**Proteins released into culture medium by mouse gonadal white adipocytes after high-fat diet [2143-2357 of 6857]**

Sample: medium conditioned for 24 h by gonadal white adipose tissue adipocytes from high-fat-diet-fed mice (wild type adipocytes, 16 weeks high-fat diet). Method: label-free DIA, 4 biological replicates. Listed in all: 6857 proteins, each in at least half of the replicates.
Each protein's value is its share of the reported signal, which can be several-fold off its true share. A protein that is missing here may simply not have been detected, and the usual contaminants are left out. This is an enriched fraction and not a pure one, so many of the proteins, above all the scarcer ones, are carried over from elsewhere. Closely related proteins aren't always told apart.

gene	protein	abundance (ppm)	usual_location
Sf3b6	Splicing factor 3B subunit 6	43	nucleus
Mcf2l	Guanine nucleotide exchange factor DBS	43	cytoplasm and cell membrane
Sdc1	Syndecan-1	43	membrane and secreted
Lbp	Lipopolysaccharide-binding protein	43	secreted and cytoplasmic granule membrane
Nol3	Nucleolar protein 3	43	cytoplasm and mitochondrion
Kras	GTPase KRas	43	cell membrane and endomembrane system
Gstm3	Glutathione S-transferase Mu 3	43	cytoplasm
Parp3	Protein mono-ADP-ribosyltransferase PARP3	43	nucleus and chromosome
Slc7a10	Asc-type amino acid transporter 1	43	cell membrane
Ckap4	Cytoskeleton-associated protein 4	43	endoplasmic reticulum and cell membrane
Polr2d	DNA-directed RNA polymerase II subunit RPB4	43	nucleus
Ppil1	Peptidyl-prolyl cis-trans isomerase-like 1	43	nucleus
Ppif	Peptidyl-prolyl cis-trans isomerase F, mitochondrial	43	mitochondrion
Syk	Tyrosine-protein kinase SYK	43	cell membrane and cytoplasm
Nt5c2	Cytosolic purine 5'-nucleotidase	43	cytoplasm and cytosol
Samm50	Sorting and assembly machinery component 50 homolog	43	mitochondrion and cytoplasm
Chkb	Choline/ethanolamine kinase	43	
Rap2b	Ras-related protein Rap-2b	43	recycling endosome membrane
Vps28	Vacuolar protein sorting-associated protein 28 homolog	43	cell membrane and late endosome membrane
Pbdc1	Protein PBDC1	43	
Trnt1	CCA tRNA nucleotidyltransferase 1, mitochondrial	43	mitochondrion and cytoplasm
Nectin2	Nectin-2	43	cell membrane
Gclc	Glutamate--cysteine ligase catalytic subunit	43	
Dpysl3	Dihydropyrimidinase-related protein 3	43	cytoplasm and cell projection
Impdh2	Inosine-5'-monophosphate dehydrogenase 2	43	cytoplasm and nucleus
Selenof	Selenoprotein F	43	endoplasmic reticulum
Gpd2	Glycerol-3-phosphate dehydrogenase, mitochondrial	43	mitochondrion
Tmbim6	Bax inhibitor 1	42	endoplasmic reticulum
Syne2	Nesprin-2	42	nucleus and sarcoplasmic reticulum membrane
Ptp4a1	Protein tyrosine phosphatase type IVA 1	42	cell membrane and early endosome
Ca13	Carbonic anhydrase 13	42	
Rps6ka3	Ribosomal protein S6 kinase alpha-3	42	nucleus and cytoplasm
Rbp1	Retinol-binding protein 1	42	cytoplasm and lipid droplet
Lgals9	Galectin-9	42	cytoplasm and nucleus
Gbp3	Guanylate-binding protein 3	42	cytoplasm and perinuclear region
Adprh	ADP-ribosylhydrolase ARH1	42	
Efr3a	Protein EFR3 homolog A	42	cell membrane and cytoplasm
Cidec	Lipid transferase CIDEC	42	lipid droplet and endoplasmic reticulum
Srxn1	Sulfiredoxin-1	42	cytoplasm
Cnpy3	Protein canopy homolog 3	42	endoplasmic reticulum
Dnajb6	DnaJ homolog subfamily B member 6	42	cytoplasm and perinuclear region
Hnrnpll	Heterogeneous nuclear ribonucleoprotein L-like	42	
Zmpste24	CAAX prenyl protease 1 homolog	42	endoplasmic reticulum and nucleus
Csnk2b	Casein kinase II subunit beta	42	nucleus
Pbxip1	Pre-B-cell leukemia transcription factor-interacting protein 1	42	cytoplasm and cytoskeleton
Arhgef7	Rho guanine nucleotide exchange factor 7	42	cell junction and focal adhesion
Paf1	RNA polymerase II-associated factor 1 homolog	42	nucleus
Chd9	Chromodomain-helicase-DNA-binding protein 9	42	cytoplasm and nucleus
Commd2	COMM domain-containing protein 2	42	cytoplasm
Tcea1	Transcription elongation factor A protein 1	42	nucleus
Fubp3	Far upstream element (FUSE) binding protein 3	42	
Arpin	Arpin	42	cell projection and lamellipodium
Eml2	Echinoderm microtubule-associated protein-like 2	42	cytoplasm and cytoskeleton
Ahcyl1	S-adenosylhomocysteine hydrolase-like protein 1	42	endoplasmic reticulum and cytoplasm
Acsf2	Medium-chain acyl-CoA ligase ACSF2, mitochondrial	42	mitochondrion
Ndufs7	NADH dehydrogenase [ubiquinone] iron-sulfur protein 7, mitochondrial	42	mitochondrion
Palld	Palladin	42	cytoplasm and cytoskeleton
Csf2ra	Granulocyte-macrophage colony-stimulating factor receptor subunit alpha	42	membrane
Hnrnph1	Heterogeneous nuclear ribonucleoprotein H	42	nucleus and nucleoplasm
Pfdn1	Prefoldin subunit 1	42	
Ado	2-aminoethanethiol dioxygenase	42	
Art3	Ecto-ADP-ribosyltransferase 3	42	cell membrane
Bles03	UPF0696 protein C11orf68 homolog	42	
Mta2	Metastasis-associated protein MTA2	42	nucleus
Rab8b	Ras-related protein Rab-8B	42	cell membrane and cytoplasmic vesicle
Gars1	Glycine--tRNA ligase	41	cytoplasm and mitochondrion
Wdr77	Methylosome protein WDR77	41	nucleus and cytoplasm
Btnl9	Butyrophilin-like protein 9	41	membrane
Srsf6	Serine/arginine-rich splicing factor 6	41	nucleus
Pdcd5	Programmed cell death protein 5	41	
Mrpl12	Large ribosomal subunit protein bL12m	41	mitochondrion
Ppp2r5a	Serine/threonine-protein phosphatase 2A 56 kDa regulatory subunit alpha isoform	41	cytoplasm and nucleus
Mbip	MAP3K12-binding inhibitory protein 1	41	nucleus and cytoplasm
Mcrs1	Microspherule protein 1	41	
Aebp1	Adipocyte enhancer-binding protein 1	41	secreted and cytoplasm
Swap70	Switch-associated protein 70	41	cytoplasm and cell membrane
Cers2	Ceramide synthase 2	41	endoplasmic reticulum
Rpl38	Large ribosomal subunit protein eL38	41	cytoplasm
U2af1	Splicing factor U2AF 35 kDa subunit	41	nucleus
Smap2	Stromal membrane-associated protein 2	41	cytoplasm
Ly6e	Lymphocyte antigen 6E	41	cell membrane
Hmgn5	High mobility group nucleosome-binding domain-containing protein 5	41	nucleus
Cisd2	CDGSH iron-sulfur domain-containing protein 2	41	endoplasmic reticulum and mitochondrion
Pola1	DNA polymerase alpha catalytic subunit	41	nucleus and cytoplasm
Cpa3	Mast cell carboxypeptidase A	41	cytoplasmic vesicle and secretory vesicle
Ube2q1	Ubiquitin-conjugating enzyme E2 Q1	41	nucleus and cell projection
Thbd	Thrombomodulin	41	membrane
Chordc1	Cysteine and histidine-rich domain-containing protein 1	41	
Fmr1	Fragile X messenger ribonucleoprotein 1	41	cytoplasm and cytoplasmic ribonucleoprotein granule
Stat1	Signal transducer and activator of transcription 1	41	cytoplasm and nucleus
Mycbpap	MYCBP-associated protein	41	cytoplasm and membrane
Golgb1	Golgin B1	41	
Pef1	Peflin	40	cytoplasm and endoplasmic reticulum
Ube2g2	Ubiquitin-conjugating enzyme E2 G2	40	endoplasmic reticulum and lipid droplet
Ddx46	Probable ATP-dependent RNA helicase DDX46	40	nucleus and cajal body
Vwa1	von Willebrand factor A domain-containing protein 1	40	secreted and extracellular space
Ythdf3	YTH domain-containing family protein 3	40	cytoplasm and cytosol
Pafah2	Platelet-activating factor acetylhydrolase 2, cytoplasmic	40	cytoplasm and membrane
Luc7l2	Putative RNA-binding protein Luc7-like 2	40	nucleus and nucleoplasm
Nedd4l	E3 ubiquitin-protein ligase NEDD4-like	40	cytoplasm and Golgi
Pi4k2a	Phosphatidylinositol 4-kinase type 2-alpha	40	Golgi and membrane raft
Emc2	ER membrane protein complex subunit 2	40	endoplasmic reticulum
Iqgap2	Ras GTPase-activating-like protein IQGAP2	40	
Lamtor4	Ragulator complex protein LAMTOR4	40	lysosome
Emc8	ER membrane protein complex subunit 8	40	endoplasmic reticulum
Abcd3	ATP-binding cassette sub-family D member 3	40	peroxisome
Tpr	Nucleoprotein TPR	40	nucleus and nuclear pore complex
G3bp2	Ras GTPase-activating protein-binding protein 2	40	cytoplasm and stress granule
Ubr4	E3 ubiquitin-protein ligase UBR4	40	cytoplasm and cytoskeleton
Sdcbp	Syntenin-1	40	cell junction and focal adhesion
Hpgds	Hematopoietic prostaglandin D synthase	40	cytoplasm
Alas1	5-aminolevulinate synthase, non-specific, mitochondrial	40	mitochondrion
Ero1a	ERO1-like protein alpha	40	endoplasmic reticulum and Golgi
Hmga2	High mobility group protein HMGI-C	40	nucleus
Stard5	StAR-related lipid transfer protein 5	40	
Sf3a3	Splicing factor 3A subunit 3	40	nucleus
Q91WE4	UPF0729 protein C18orf32 homolog	40	endoplasmic reticulum and lipid droplet
Plek	Pleckstrin	40	
Xpnpep1	Xaa-Pro aminopeptidase 1	40	cytoplasm and cytosol
Fcgr2	Low affinity immunoglobulin gamma Fc region receptor II	40	cell membrane and cytoplasm
Sbds	Ribosome maturation protein SBDS	40	cytoplasm and nucleus
Srrm1	Serine/arginine repetitive matrix protein 1	39	nucleus
Plxnb2	Plexin-B2	39	cell membrane
Fnbp1	Formin-binding protein 1	39	cytoplasm and cytoskeleton
Man2b2	Epididymis-specific alpha-mannosidase	39	secreted
Strap	Serine-threonine kinase receptor-associated protein	39	cytoplasm and nucleus
Dzank1	Double zinc ribbon and ankyrin repeat-containing protein 1	39	cytoplasm and cytoskeleton
Naa15	N-alpha-acetyltransferase 15, NatA auxiliary subunit	39	cytoplasm and nucleus
Lpin1	Phosphatidate phosphatase LPIN1	39	mitochondrion and cytoplasm
Smarce1	SWI/SNF-related matrix-associated actin-dependent regulator of chromatin subfamily E member 1	39	nucleus
Alox5ap	Arachidonate 5-lipoxygenase-activating protein	39	nucleus and endoplasmic reticulum
Nhlrc3	NHL repeat-containing protein 3	39	
Atp1a2	Sodium/potassium-transporting ATPase subunit alpha-2	39	membrane and cell membrane
Cpox	Oxygen-dependent coproporphyrinogen-III oxidase, mitochondrial	39	mitochondrion
Tmem115	Transmembrane protein 115	39	Golgi
Bub3	Mitotic checkpoint protein BUB3	39	nucleus and chromosome
Get4	Golgi to ER traffic protein 4 homolog	39	cytoplasm and cytosol
Sf1	Splicing factor 1	39	nucleus
Dysf	Dysferlin	39	cell membrane and sarcolemma
Dpp8	Dipeptidyl peptidase 8	39	cytoplasm
Anapc2	Anaphase-promoting complex subunit 2	39	
Ube4b	Ubiquitin conjugation factor E4 B	39	cytoplasm and nucleus
Fkbp15	FK506-binding protein 15	39	cytoplasm and cell projection
Impact	Protein IMPACT	39	cytoplasm
Ostc	Oligosaccharyltransferase complex subunit OSTC	39	endoplasmic reticulum and membrane
Olig2	Oligodendrocyte transcription factor 2	39	nucleus and cytoplasm
Dnajc2	DnaJ homolog subfamily C member 2	39	nucleus and cytoplasm
As3mt	Arsenite methyltransferase	39	cytoplasm and cytosol
Nucb2	Nucleobindin-2	39	cytoplasm and perikaryon
Ptgfrn	Prostaglandin F2 receptor negative regulator	39	endoplasmic reticulum and Golgi
Dmd	Dystrophin	39	cell membrane and sarcolemma
Nucks1	Nuclear ubiquitous casein and cyclin-dependent kinase substrate 1	39	nucleus and chromosome
C1qc	Complement C1q subcomponent subunit C	39	secreted and cell surface
Edf1	Endothelial differentiation-related factor 1	39	cytoplasm and nucleus
Arhgef6	Rho guanine nucleotide exchange factor 6	39	cell projection and lamellipodium
Ndufa9	NADH dehydrogenase [ubiquinone] 1 alpha subcomplex subunit 9, mitochondrial	39	mitochondrion
Psmf1	Proteasome inhibitor PI31 subunit	39	cytoplasm and endoplasmic reticulum
Abraxas2	BRISC complex subunit Abraxas 2	39	cytoplasm and nucleus
Slc25a13	Electrogenic aspartate/glutamate antiporter SLC25A13, mitochondrial	38	mitochondrion
Clptm1	Putative lipid scramblase CLPTM1	38	membrane
Dtx3l	E3 ubiquitin-protein ligase DTX3L	38	cytoplasm and nucleus
Cyp4f40	Cytochrome P450, family 4, subfamily f, polypeptide 40	38	
Plaat3	Phospholipase A and acyltransferase 3	38	cell membrane and cytoplasm
Pitrm1	Presequence protease, mitochondrial	38	mitochondrion
Tnpo3	Transportin-3	38	nucleus and cytoplasm
Usp8	Ubiquitin carboxyl-terminal hydrolase 8	38	cytoplasm and nucleus
Abcf2	ATP-binding cassette sub-family F member 2	38	
Sco1	Protein SCO1 homolog, mitochondrial	38	mitochondrion
Ndufb7	NADH dehydrogenase [ubiquinone] 1 beta subcomplex subunit 7	38	mitochondrion
Eif1	Eukaryotic translation initiation factor 1	38	cytoplasm
Plod3	Multifunctional procollagen lysine hydroxylase and glycosyltransferase LH3	38	rough endoplasmic reticulum and endoplasmic reticulum
Tor1a	Torsin-1A	38	endoplasmic reticulum and nucleus
Cul1	Cullin-1	38	
Myo1f	Unconventional myosin-If	38	
Gvin1	Interferon-induced very large GTPase 1	38	cytoplasm and cytosol
Arfgap1	ADP-ribosylation factor GTPase-activating protein 1	38	cytoplasm and Golgi
Csde1	Cold shock domain-containing protein E1	38	cytoplasm and stress granule
Aldh5a1	Succinate-semialdehyde dehydrogenase, mitochondrial	38	mitochondrion
Eif5	Eukaryotic translation initiation factor 5	38	cytoplasm
Copz2	Coatomer subunit zeta-2	38	cytoplasm and cytosol
Ndufa10	NADH dehydrogenase [ubiquinone] 1 alpha subcomplex subunit 10, mitochondrial	38	mitochondrion
Gcc1	GRIP and coiled-coil domain-containing protein 1	38	cytoplasm and Golgi
Plxna1	Plexin-A1	38	cell membrane
Ddx42	ATP-dependent RNA helicase DDX42	38	cytoplasm and nucleus
Emilin2	EMILIN-2	38	secreted and extracellular space
B4galt6	Beta-1,4-galactosyltransferase 6	38	Golgi
Igbp1	Immunoglobulin-binding protein 1	38	cytoplasm
Stam	Signal transducing adapter molecule 1	38	cytoplasm and early endosome membrane
Plcb3	1-phosphatidylinositol 4,5-bisphosphate phosphodiesterase beta-3	38	cytoplasm and membrane
Lrch4	Leucine-rich repeat and calponin homology domain-containing protein 4	38	cell membrane
Prl6a1	Prolactin-6A1	38	secreted
Dhx32	Putative pre-mRNA-splicing factor ATP-dependent RNA helicase DHX32	38	nucleus and mitochondrion
Tomm70	Mitochondrial import receptor subunit TOM70	38	mitochondrion
Trip12	E3 ubiquitin-protein ligase TRIP12	38	nucleus and nucleoplasm
Eci2	Enoyl-CoA delta isomerase 2	38	mitochondrion and peroxisome
Igsf8	Immunoglobulin superfamily member 8	38	cell membrane
Stoml2	Stomatin-like protein 2, mitochondrial	37	cell membrane and mitochondrion
P10404	MLV-related proviral Env polyprotein	37	virion membrane and cell membrane
Napg	Gamma-soluble NSF attachment protein	37	membrane and Golgi
Pum3	Pumilio homolog 3	37	nucleus and nucleolus
Lpp	Lipoma-preferred partner homolog	37	nucleus and cytoplasm
Rab21	Ras-related protein Rab-21	37	endoplasmic reticulum and Golgi
Thrap3	Thyroid hormone receptor-associated protein 3	37	nucleus and nucleoplasm
Orm1	Alpha-1-acid glycoprotein 1	37	secreted
Vps36	Vacuolar protein-sorting-associated protein 36	37	cytoplasm and endosome
Ap3m1	AP-3 complex subunit mu-1	37	Golgi and cytoplasmic vesicle membrane
Golt1b	Vesicle transport protein GOT1B	37	Golgi
Carmil1	F-actin-uncapping protein LRRC16A	37	cytoplasm and cytoskeleton
Sp100	Nuclear autoantigen Sp-100	37	nucleus and pml body
Cbr3	Carbonyl reductase [NADPH] 3	37	cytoplasm
Gtf2a2	Transcription initiation factor IIA subunit 2	37	nucleus
Jpt2	Jupiter microtubule associated homolog 2	37	cytoplasm and nucleus
Hdgfl2	Hepatoma-derived growth factor-related protein 2	37	cytoplasm and nucleus
Ncapd2	Condensin complex subunit 1	37	
Arrb1	Beta-arrestin-1	37	cytoplasm and nucleus